**2,2-Dimethylsuccinic acid**

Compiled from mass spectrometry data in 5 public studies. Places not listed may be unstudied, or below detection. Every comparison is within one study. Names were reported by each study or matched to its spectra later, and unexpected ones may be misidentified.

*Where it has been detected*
- mother bulb (Corydalis yanhusuo); 1 study
- son bulb (Corydalis yanhusuo); 1 study
- fruit (Eriobotrya japonica); 1 study
- blood plasma (Homo sapiens); 1 study
- feces (Mus musculus); 1 study
- feces (Mus musculus with Limosilactobacillus reuteri); 1 study
- urine (Rattus norvegicus); 1 study

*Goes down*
- maturity period vs expansion period [mother bulbs of field-grown Corydalis yanhusuo]: 12x (n=3)
- maturity period vs expansion period [son bulbs of field-grown Corydalis yanhusuo]: 20x (n=3)